== Cer 18:1;O/18:1 ==

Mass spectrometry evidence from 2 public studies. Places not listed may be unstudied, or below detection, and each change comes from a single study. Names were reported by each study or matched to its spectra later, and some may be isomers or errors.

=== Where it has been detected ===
- subcutaneous adipose tissue (Homo sapiens) | 1 study
- visceral adipose tissue (Homo sapiens) | 1 study
- brain organoids (Homo sapiens) | 1 study